Proteome of sugarcane (Saccharum hybrid cultivar SP80-3280) embryogenic callus after pre-maturation culture (1 to 296 of 1184)

Embryogenic callus was induced from young sugarcane plants and grown in the dark for 21 days on pre-maturation medium without any auxin transport inhibitor. At this stage the callus is poised to form somatic embryos once it is moved to maturation conditions. Proteins from whole callus were measured by label-free data-independent mass spectrometry.

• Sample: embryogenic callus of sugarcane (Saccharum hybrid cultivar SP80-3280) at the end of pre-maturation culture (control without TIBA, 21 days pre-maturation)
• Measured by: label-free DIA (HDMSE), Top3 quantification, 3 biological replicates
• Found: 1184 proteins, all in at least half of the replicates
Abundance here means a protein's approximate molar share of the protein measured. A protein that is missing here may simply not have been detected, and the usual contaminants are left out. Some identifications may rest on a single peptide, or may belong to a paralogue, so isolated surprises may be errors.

rank	id	description	abundance (%)
1	Sspon.04G0008860-1A	Glyceraldehyde-3-phosphate dehydrogenase 3, cytosolic	0.9
2	Sspon.02G0008140-1A	elongation factor 1-alpha	0.84
3	Sspon.04G0008670-4P	chitinase B	0.79
4	Sspon.01G0052180-1C	L-ascorbate peroxidase 1, cytosolic	0.78
5	Sspon.06G0012300-2B	glyceraldehyde-3-phosphate dehydrogenase 1, cytosolic	0.72
6	Sspon.01G0034330-1B	histone H4-like	0.65
7	Sspon.03G0003090-1A	Histone H2B.2	0.62
8	Sspon.04G0017410-2B	Phosphoglycerate kinase, cytosolic	0.51
9	Sspon.03G0020430-1A	triosephosphate isomerase, cytosolic	0.51
10	Sspon.03G0000790-2C	fructose-bisphosphate aldolase, cytoplasmic isozyme	0.5
11	Sspon.01G0024930-2B	globulin-1 S allele-like	0.5
12	Sspon.01G0019480-1A	malate dehydrogenase, cytoplasmic	0.49
13	Sspon.02G0011960-3C	heat shock protein 81-1	0.49
14	Sspon.02G0029090-3C	heat shock cognate 70 kDa protein 2	0.46
15	Sspon.08G0016380-3D	histone H3.3-like	0.46
16	Sspon.08G0016040-2B	enolase 1	0.45
17	Sspon.01G0029750-1A	probable glutathione S-transferase GSTU1	0.43
18	Sspon.07G0033790-1C	enolase 2	0.42
19	Sspon.03G0016210-1A	oxalate decarboxylase	0.41
20	Sspon.03G0005720-1A	glutathione S-transferase 1	0.41
21	Sspon.04G0012290-2B	fructose-bisphosphate aldolase 1, cytoplasmic	0.41
22	Sspon.04G0016470-1A	peptidyl-prolyl cis-trans isomerase	0.39
23	Sspon.07G0033790-2D	enolase 2	0.39
24	Sspon.05G0016040-1A	alcohol dehydrogenase 1	0.38
25	Sspon.01G0024930-1P	globulin-1 S allele-like	0.38
26	Sspon.05G0009790-1A	14-3-3-like protein GF14-6	0.38
27	Sspon.01G0052330-1P	pyruvate decarboxylase 2	0.37
28	Sspon.01G0047700-1P	elongation factor 2	0.37
29	Sspon.06G0006090-2B	14-3-3-like protein GF14-C	0.36
30	Sspon.06G0025370-1B	14-3-3-like protein GF14-D	0.36
31	Sspon.01G0021190-1A	actin-2	0.34
32	Sspon.02G0049650-1C	ubiquitin-NEDD8-like protein RUB1	0.33
33	Sspon.06G0013840-1A	Adenosylhomocysteinase	0.33
34	Sspon.06G0027590-1B	basic 7S globulin	0.31
35	Sspon.05G0000690-1A	stem-specific protein TSJT1	0.31
36	Sspon.01G0048350-1B	predicted protein	0.31
37	Sspon.06G0012930-1A	fructokinase-2	0.31
38	Sspon.05G0016310-1P	xylanase inhibitor protein 1	0.3
39	Sspon.02G0012680-1A	peroxidase 17	0.3
40	Sspon.03G0008800-2P	ATP synthase subunit beta, mitochondrial	0.3
41	Sspon.04G0001130-2C	proliferating cell nuclear antigen	0.3
42	Sspon.01G0011020-1A	Non-specific lipid transfer protein-like 1	0.3
43	Sspon.01G0027980-1A	alcohol dehydrogenase 1 isoform X1	0.3
44	Sspon.06G0027590-1P	basic 7S globulin	0.3
45	Sspon.01G0012000-2D	probable nucleoredoxin 1-1	0.29
46	Sspon.07G0015180-1T	glutathione S-transferase DHAR2	0.29
47	Sspon.03G0013850-3C	protein usf	0.28
48	Sspon.06G0009730-1A	lactoylglutathione lyase	0.28
49	Sspon.03G0006020-1A	aspartate aminotransferase, cytoplasmic	0.27
50	Sspon.04G0012290-3C	fructose-bisphosphate aldolase 1, cytoplasmic	0.27
51	Sspon.02G0041800-2C	xylanase inhibitor protein 1-like	0.27
52	Sspon.01G0017210-1T	alanine aminotransferase 2	0.27
53	Sspon.06G0004460-1A	Dihydroxy-acid dehydratase chloroplastic	0.26
54	Sspon.01G0062670-1D	ADP-ribosylation factor 1-like	0.26
55	Sspon.06G0023260-1P	putative aconitate hydratase, cytoplasmic	0.26
56	Sspon.04G0016490-1A	glycine-rich protein 2	0.26
57	Sspon.07G0009240-1A	elongation factor 1-alpha	0.26
58	Sspon.06G0024260-1B	60S acidic ribosomal protein P0	0.26
59	Sspon.07G0002670-1A	Guanine nucleotide-binding protein subunit beta-like protein A	0.26
60	Sspon.03G0008800-3C	ATP synthase subunit beta, mitochondrial-like	0.25
61	Sspon.07G0024880-1B	superoxide dismutase	0.25
62	Sspon.08G0000830-1A	catalase	0.25
63	Sspon.02G0027500-4D	Glycine-rich RNA-binding protein 3 mitochondrial	0.25
64	Sspon.01G0032460-2B	salt tolerance protein	0.25
65	Sspon.01G0007290-1A	histone H2A	0.25
66	Sspon.02G0040450-2D	prohibitin-2, mitochondrial-like	0.24
67	Sspon.01G0002980-1A	cell division control protein 48 homolog E-like	0.24
68	Sspon.02G0034040-1B	elongation factor 1-delta 1	0.24
69	Sspon.05G0012970-1P	2,3-dimethylmalate lyase-like	0.24
70	Sspon.01G0048710-2D	globulin 2 precursor	0.24
71	Sspon.01G0001930-1A	40S ribosomal protein SA	0.24
72	Sspon.02G0031860-1A	5-methyltetrahydropteroyltriglutamate--homocysteine methyltransferase 1	0.24
73	Sspon.04G0031260-2D	alpha-amylase type B isozyme-like	0.24
74	Sspon.04G0017520-1A	tubulin beta chain	0.24
75	Sspon.04G0018470-2B	eukaryotic initiation factor 4A-3	0.24
76	Sspon.08G0010420-1P	putative 1-phosphatidylinositol-3-phosphate 5-kinase FAB1C	0.23
77	Sspon.02G0008310-2B	UDP-glucose pyrophosphorylase2	0.23
78	Sspon.04G0011250-2D	Peptidyl-prolyl cis-trans isomerase	0.23
79	Sspon.04G0014930-4P	elongation factor 1-gamma 3	0.23
80	Sspon.05G0017460-4D	protein disulfide-isomerase	0.23
81	Sspon.03G0018970-1A	fructose-bisphosphate aldolase 3, chloroplastic	0.23
82	Sspon.02G0023390-3P	60S ribosomal protein L4-1	0.23
83	Sspon.07G0013110-1T	glutathione S-transferase 4	0.23
84	Sspon.04G0017410-1P	phosphoglycerate kinase, cytosolic	0.23
85	Sspon.07G0023530-1B	tubulin alpha-1 chain	0.22
86	Sspon.08G0021760-2C	pyrophosphate--fructose 6-phosphate 1-phosphotransferase subunit beta-like	0.22
87	Sspon.01G0026860-2D	phosphoglucomutase, cytoplasmic 2	0.22
88	Sspon.02G0023950-2B	ML domain protein	0.22
89	Sspon.06G0002800-1A	non-specific lipid transfer protein GPI-anchored 1	0.22
90	Sspon.01G0057070-2D	CBS domain-containing protein CBSX3, mitochondrial	0.21
91	Sspon.04G0000890-1A	60S ribosomal protein L23	0.21
92	Sspon.05G0034560-1C	alcohol dehydrogenase 2	0.21
93	Sspon.04G0004050-2B	glutamine synthetase cytosolic isozyme 1-1	0.21
94	Sspon.01G0019080-1A	chaperonin CPN60-2, mitochondrial	0.21
95	Sspon.01G0008860-4D	ricin B-like lectin R40C1	0.21
96	Sspon.01G0052010-1C	heat shock cognate 70 kDa protein-like	0.21
97	Sspon.04G0012460-1A	co-chaperone protein SBA1	0.21
98	Sspon.03G0029220-1B	VAMP-like protein YKT61	0.21
99	Sspon.02G0016020-1A	mitochondrial outer membrane protein porin 1	0.21
100	Sspon.03G0010130-1P	ketol-acid reductoisomerase, chloroplastic	0.21
101	Sspon.02G0009630-1A	probable 6-phosphogluconolactonase 4, chloroplastic	0.2
102	Sspon.01G0048640-1B	40S ribosomal protein S18	0.2
103	Sspon.07G0000910-1A	Thioredoxin H-type	0.2
104	Sspon.01G0035630-2D	Vicilin-like seed storage protein	0.2
105	Sspon.03G0003060-2C	Osmotin-like protein	0.2
106	Sspon.05G0039230-1D	ferritin-1, chloroplastic	0.2
107	Sspon.08G0014800-1A	profilin LP04	0.2
108	Sspon.05G0003520-1A	glycine-rich protein 2-like	0.19
109	Sspon.04G0003970-1A	dihydropyrimidine dehydrogenase (NADP(+)), chloroplastic	0.19
110	Sspon.04G0021340-4D	heat shock 70 kDa protein BIP1	0.19
111	Sspon.03G0001350-2B	Fructokinase-1	0.19
112	Sspon.05G0002190-1P	D-3-phosphoglycerate dehydrogenase 3, chloroplastic-like	0.19
113	Sspon.04G0008080-2B	adenosine kinase 2	0.19
114	Sspon.03G0027440-1B	glutathione S-transferase 3	0.19
115	Sspon.07G0005790-1A	pyruvate decarboxylase 1	0.19
116	Sspon.02G0039620-1P	Polyadenylate-binding protein 2	0.19
117	Sspon.01G0022960-1A	probable UDP-arabinopyranose mutase 1	0.19
118	Sspon.06G0000330-2B	14-3-3-like protein GF14-A	0.19
119	Sspon.01G0006110-1A	probable mitochondrial-processing peptidase subunit beta, mitochondrial	0.18
120	Sspon.02G0001640-1A	elongation factor 1-beta	0.18
121	Sspon.08G0010120-2B	aldehyde dehydrogenase family 2 member B7, mitochondrial-like	0.18
122	Sspon.05G0000820-2B	pyruvate kinase, cytosolic isozyme	0.17
123	Sspon.02G0023270-1A	thioredoxin H-type	0.17
124	Sspon.04G0002890-1A	2-Cys peroxiredoxin BAS1, chloroplastic	0.17
125	Sspon.04G0001610-1A	leucine aminopeptidase 2, chloroplastic	0.17
126	Sspon.02G0000380-1A	L-ascorbate peroxidase 2, cytosolic	0.17
127	Sspon.01G0025420-1A	proteasome subunit beta type-2	0.17
128	Sspon.02G0045790-1B	glycine-rich RNA binding protein	0.17
129	Sspon.07G0027940-1B	Clathrin heavy chain 2 -like protein	0.17
130	Sspon.06G0006110-1A	HMG-Y-related protein A	0.17
131	Sspon.06G0006110-2B	HMG-Y-related protein A	0.17
132	Sspon.02G0013900-2C	aldehyde dehydrogenase family 7 member A1	0.17
133	Sspon.04G0014380-3D	phosphoenolpyruvate carboxylase 1	0.17
134	Sspon.01G0049540-1P	eukaryotic translation initiation factor 5A-2	0.17
135	Sspon.08G0011680-1A	peroxisomal multifunctional enzyme type 2	0.17
136	Sspon.04G0018470-1P	eukaryotic initiation factor 4A	0.16
137	Sspon.08G0003560-3C	40S ribosomal protein S14	0.16
138	Sspon.07G0016410-2B	photosynthetic NDH subunit of lumenal location 5, chloroplastic	0.16
139	Sspon.04G0008180-3C	succinate--CoA ligase	0.16
140	Sspon.01G0028210-1A	probable histone H2A variant 3	0.16
141	Sspon.01G0006220-1A	ATP synthase subunit gamma, mitochondrial	0.16
142	Sspon.04G0011250-1A	Peptidyl-prolyl cis-trans isomerase	0.16
143	Sspon.01G0029070-1A	tubulin alpha-3 chain	0.16
144	Sspon.02G0013220-2B	alpha-amylase isozyme 3D	0.16
145	Sspon.07G0001630-1A	GTP-binding nuclear protein Ran-2	0.16
146	Sspon.08G0022540-2C	sucrose synthase 1	0.16
147	Sspon.01G0013330-1A	Glutathione S-transferase U17	0.16
148	Sspon.01G0032950-1A	elongation factor Tu, mitochondrial	0.16
149	Sspon.06G0009170-2B	26S proteasome non-ATPase regulatory subunit 8 homolog A	0.16
150	Sspon.01G0031190-1P	leucine aminopeptidase	0.16
151	Sspon.02G0020180-1A	60S ribosomal protein L8	0.16
152	Sspon.05G0009790-4D	14-3-3-like protein GF14-6	0.16
153	Sspon.07G0003080-3C	Cyclin/Brf1-like TBP-binding protein	0.15
154	Sspon.05G0007230-1A	peroxygenase	0.15
155	Sspon.02G0022460-2B	40S ribosomal protein S2-3	0.15
156	Sspon.01G0009440-1A	60S ribosomal protein L22-2	0.15
157	Sspon.03G0022050-1A	2-hydroxyacyl-CoA lyase	0.15
158	Sspon.07G0001510-1A	60S acidic ribosomal protein P2A	0.15
159	Sspon.02G0004530-4D	succinate--CoA ligase	0.15
160	Sspon.01G0004450-1A	proteasome subunit alpha type-6	0.15
161	Sspon.02G0019440-1A	aquaporin PIP2-1	0.15
162	Sspon.07G0003330-2B	Histone deacetylase HDT2	0.15
163	Sspon.02G0022200-1A	40S ribosomal protein S12	0.15
164	Sspon.08G0016410-2B	histone H1	0.15
165	Sspon.01G0031190-1A	leucine aminopeptidase	0.15
166	Sspon.04G0030010-1B	translationally-controlled tumor protein homolog	0.15
167	Sspon.04G0009800-1A	NAP1-related protein 2	0.15
168	Sspon.07G0027970-1B	Ubiquitin-activating enzyme E1 2	0.15
169	Sspon.04G0015600-2C	26S proteasome regulatory subunit S10B homolog B	0.15
170	Sspon.07G0000580-3C	DEAD-box ATP-dependent RNA helicase 15-like isoform X2	0.15
171	Sspon.02G0020240-4D	spermidine synthase 1	0.15
172	Sspon.05G0003730-3D	60S ribosomal protein L23a	0.15
173	Sspon.02G0023160-3D	methylmalonate-semialdehyde dehydrogenase [acylating], mitochondrial	0.15
174	Sspon.04G0017510-2B	Cullin-associated NEDD8-dissociated protein 1	0.15
175	Sspon.05G0009180-1A	60S ribosomal protein L6	0.15
176	Sspon.04G0001370-3D	pyrophosphate-energized vacuolar membrane proton pump	0.15
177	Sspon.03G0017910-1P	cysteine synthase-like	0.14
178	Sspon.01G0032530-1A	60S ribosomal protein L17	0.14
179	Sspon.04G0015030-3C	aminopeptidase M1-A	0.14
180	Sspon.01G0035630-1B	Vicilin-like seed storage protein	0.14
181	Sspon.01G0010410-1P	chaperonin	0.14
182	Sspon.07G0005730-1A	40S ribosomal protein S26	0.14
183	Sspon.02G0009220-1A	triosephosphate isomerase, chloroplastic	0.14
184	Sspon.05G0002580-1A	40S ribosomal protein S11	0.14
185	Sspon.04G0021320-1A	catalase isozyme 3	0.14
186	Sspon.06G0010630-2B	40S ribosomal protein S3-3	0.14
187	Sspon.01G0037240-1B	40S ribosomal protein S20-2-like	0.14
188	Sspon.04G0007750-1A	proteasome subunit alpha type-2	0.14
189	Sspon.02G0011010-1A	60S ribosomal protein L32-1	0.14
190	Sspon.08G0024130-1B	ruBisCO large subunit-binding protein subunit beta, chloroplastic	0.14
191	Sspon.07G0006270-1A	probable mediator of RNA polymerase II transcription subunit 37c	0.14
192	Sspon.08G0012290-1A	40S ribosomal protein S17-4	0.14
193	Sspon.06G0027590-2C	basic 7S globulin	0.14
194	Sspon.05G0036690-1C	pyruvate kinase 1, cytosolic	0.14
195	Sspon.04G0005750-1A	60S ribosomal protein L12-1	0.14
196	Sspon.07G0010050-3C	ERBB-3 BINDING PROTEIN 1	0.14
197	Sspon.08G0000620-4D	DNA-binding protein MNB1B	0.13
198	Sspon.07G0007050-1A	Actin-1	0.13
199	Sspon.01G0020150-1A	aquaporin TIP3-1	0.13
200	Sspon.01G0009760-4D	Nascent polypeptide-associated complex alpha subunit-like protein	0.13
201	Sspon.03G0024450-1A	aspartate--tRNA ligase 2, cytoplasmic-like	0.13
202	Sspon.07G0032490-2D	USP family protein	0.13
203	Sspon.02G0003430-1A	60S ribosomal protein L27a-3	0.13
204	Sspon.05G0008290-3C	malate synthase, glyoxysomal	0.13
205	Sspon.07G0015170-1A	legumin-like protein	0.13
206	Sspon.04G0025740-1B	copper transport protein ATX1-like isoform X2	0.13
207	Sspon.08G0005280-1A	RNA-binding (RRM/RBD/RNP motifs) family protein	0.13
208	Sspon.02G0006700-2C	Reactive Intermediate Deaminase A, chloroplastic	0.13
209	Sspon.02G0023790-1A	60S ribosomal protein L15	0.13
210	Sspon.01G0038840-1B	Imidazole glycerol phosphate synthase hisHF, chloroplastic	0.13
211	Sspon.03G0010210-1P	malate dehydrogenase, mitochondrial-like	0.13
212	Sspon.06G0003710-1T	sorbitol dehydrogenase	0.13
213	Sspon.06G0013830-2B	Serine hydroxymethyltransferase 4	0.13
214	Sspon.05G0016310-2C	xylanase inhibitor protein 1	0.13
215	Sspon.03G0014490-1A	glyoxysomal fatty acid beta-oxidation multifunctional protein MFP-a	0.12
216	Sspon.03G0017970-2B	Monocopper oxidase-like protein SKU5	0.12
217	Sspon.03G0014960-1A	dihydrolipoyl dehydrogenase 1, mitochondrial	0.12
218	Sspon.05G0011390-1A	40S ribosomal protein S10-1	0.12
219	Sspon.08G0008780-3C	formate dehydrogenase 1, mitochondrial	0.12
220	Sspon.01G0002910-3C	proteasome subunit alpha type-5	0.12
221	Sspon.08G0007100-2B	V-type proton ATPase subunit B 1	0.12
222	Sspon.04G0009330-1P	glycerophosphodiester phosphodiesterase GDPDL3	0.12
223	Sspon.06G0009700-1A	Nucleolin 1	0.12
224	Sspon.04G0000870-1A	alcohol dehydrogenase class-3	0.12
225	Sspon.03G0010130-4D	ketol-acid reductoisomerase, chloroplastic	0.12
226	Sspon.02G0000500-1A	26S proteasome regulatory subunit 4 homolog	0.12
227	Sspon.08G0011360-2B	annexin D7	0.12
228	Sspon.01G0040460-1B	40S ribosomal protein S19	0.12
229	Sspon.01G0025470-2B	stromal 70 kDa heat shock-related protein, chloroplastic	0.12
230	Sspon.07G0006270-1P	heat shock 70 kDa protein	0.12
231	Sspon.03G0032440-1B	probable aldo-keto reductase 1	0.12
232	Sspon.04G0030660-1P	3-ketoacyl-CoA thiolase 2, peroxisomal-like	0.12
233	Sspon.03G0001350-1A	Fructokinase-1	0.12
234	Sspon.01G0021320-1A	heat shock 70 kDa protein, mitochondrial-like	0.12
235	Sspon.06G0002460-4D	70 kDa peptidyl-prolyl isomerase	0.12
236	Sspon.02G0031680-2D	methyl-CpG-binding domain-containing protein 11-like	0.12
237	Sspon.03G0011340-3C	UBP1-associated protein 2C	0.12
238	Sspon.02G0013220-1T	alpha-amylase isozyme 3C	0.12
239	Sspon.03G0005770-3D	probable indole-3-acetic acid-amido synthetase GH3.2	0.12
240	Sspon.05G0018670-1A	60S ribosomal protein L3	0.12
241	Sspon.01G0048160-3P	40S ribosomal protein S23	0.12
242	Sspon.03G0040220-1C	protein RETICULATA-RELATED 3, chloroplastic-like	0.12
243	Sspon.01G0027630-1A	tubulin alpha-1 chain	0.12
244	Sspon.05G0017460-1A	protein disulfide-isomerase	0.12
245	Sspon.02G0000790-1T	zinc finger BED domain-containing protein RICESLEEPER 2-like	0.12
246	Sspon.07G0008450-2P	alpha/beta-Hydrolases superfamily protein	0.12
247	Sspon.04G0022930-3D	ADP,ATP carrier protein 2, mitochondrial	0.12
248	Sspon.04G0002780-1A	presequence protease 1, chloroplastic/mitochondrial	0.12
249	Sspon.02G0013220-3P	alpha-amylase isozyme 3B	0.12
250	Sspon.03G0007740-1P	mitochondrial outer membrane protein porin 4-like	0.11
251	Sspon.05G0003770-1A	60S ribosomal protein L7-3-like	0.11
252	Sspon.02G0009020-4D	acyl carrier protein 2, chloroplastic-like	0.11
253	Sspon.01G0032270-1A	40S ribosomal protein S4	0.11
254	Sspon.02G0017190-1A	phosphoenolpyruvate/phosphate translocator 1, chloroplastic	0.11
255	Sspon.08G0022510-1B	3-oxoacyl-[acyl-carrier-protein] synthase I, chloroplastic	0.11
256	Sspon.04G0001610-2C	Leucine aminopeptidase 2 chloroplastic	0.11
257	Sspon.08G0024680-2P	chitinase	0.11
258	Sspon.03G0021910-2B	phospholipase D alpha 1	0.11
259	Sspon.01G0029750-1P	probable glutathione S-transferase parC	0.11
260	Sspon.04G0014520-1A	60S ribosomal protein L11	0.11
261	Sspon.06G0007580-3C	pyrophosphate--fructose 6-phosphate 1-phosphotransferase subunit alpha-like	0.11
262	Sspon.06G0003940-1A	probable L-ascorbate peroxidase 4, peroxisomal	0.11
263	Sspon.05G0027810-1B	heat shock protein 82	0.11
264	Sspon.07G0016040-1A	actin-97	0.11
265	Sspon.07G0017580-2B	V-type proton ATPase subunit C	0.11
266	Sspon.03G0038090-1C	cationic peroxidase SPC4-like	0.11
267	Sspon.04G0024940-2C	60S ribosomal protein L6	0.11
268	Sspon.01G0033710-1A	ruBisCO large subunit-binding protein subunit alpha	0.11
269	Sspon.04G0006710-1A	aquaporin PIP1-2	0.11
270	Sspon.07G0011420-1A	NADP-dependent malic enzyme, chloroplastic	0.11
271	Sspon.06G0010910-1A	stomatin-like protein 2, mitochondrial	0.11
272	Sspon.03G0033880-1B	asparagine--tRNA ligase, cytoplasmic 1	0.11
273	Sspon.03G0015920-1A	Thiamine pyrophosphate enzyme, C-terminal TPP-binding	0.11
274	Sspon.02G0004110-2B	eukaryotic translation initiation factor 5A	0.11
275	Sspon.02G0006030-3C	probable histone H2A.2	0.11
276	Sspon.02G0018440-2B	protein SRC2 homolog	0.11
277	Sspon.04G0003910-4D	40S ribosomal protein S8	0.11
278	Sspon.01G0033960-1A	Cysteine proteinase inhibitor 8	0.11
279	Sspon.02G0027260-1T	40S ribosomal protein S9-2-like	0.11
280	Sspon.01G0012990-1A	pyruvate, phosphate dikinase 2-like isoform X1	0.11
281	Sspon.06G0023260-2C	putative aconitate hydratase, cytoplasmic	0.11
282	Sspon.01G0040760-2C	cysteine proteinase inhibitor 8-like	0.11
283	Sspon.01G0004230-3D	Multiple organellar RNA editing factor 8, chloroplastic/mitochondrial	0.11
284	Sspon.04G0002660-2B	mitochondrial phosphate carrier protein 3, mitochondrial	0.1
285	Sspon.07G0031390-2D	PLASMODESMATA CALLOSE-BINDING PROTEIN 2	0.1
286	Sspon.06G0012450-1A	MA3 DOMAIN-CONTAINING TRANSLATION REGULATORY FACTOR 1-like	0.1
287	Sspon.02G0036590-2C	Cathepsin B-like cysteine proteinase 3	0.1
288	Sspon.04G0033310-1C	FAM10 family protein	0.1
289	Sspon.01G0053990-1C	26S proteasome non-ATPase regulatory subunit 13 homolog B-like	0.1
290	Sspon.06G0003740-1A	proline--tRNA ligase, cytoplasmic	0.1
291	Sspon.02G0007310-1A	Nucleoside diphosphate kinase 1	0.1
292	Sspon.03G0034420-1B	ATP-citrate synthase beta chain protein 1	0.1
293	Sspon.04G0007360-2B	hsp70-Hsp90 organizing protein	0.1
294	Sspon.03G0016270-1A	tubulin beta-5 chain	0.1
295	Sspon.01G0011850-1P	sucrose synthase 2	0.1
296	Sspon.02G0018830-2P	monodehydroascorbate reductase	0.1

Glycolytic enzymes lead the list, including cytosolic glyceraldehyde-3-phosphate dehydrogenase, phosphoglycerate kinase, triosephosphate isomerase, aldolase and enolase, along with elongation factor 1-alpha and core histones. Alcohol dehydrogenase and pyruvate decarboxylase also rank high, so fermentative enzymes are well represented in this dark-grown tissue. Seed-type storage proteins such as globulins and a basic 7S globulin are abundant too, as is common in embryogenic tissue.